DUF1769 family protein duc1 (duc1), Schizosaccharomyces pombe [O74504]

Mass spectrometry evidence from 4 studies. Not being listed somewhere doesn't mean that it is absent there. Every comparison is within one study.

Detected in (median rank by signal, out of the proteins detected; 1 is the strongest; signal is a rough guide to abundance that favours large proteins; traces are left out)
cultured cells: rank 1400 of 2400 (3 studies, 1300 to 1700)

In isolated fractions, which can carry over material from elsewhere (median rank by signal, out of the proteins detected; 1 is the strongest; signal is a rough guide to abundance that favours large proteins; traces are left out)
cultured cells, culture medium: rank 820 of 2800 (1 study)

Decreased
phosphate starvation for 12 h vs phosphate-replete medium [culture medium of Schizosaccharomyces pombe cells grown in defined synthetic medium for 12 h]: 1.6-fold (n=3)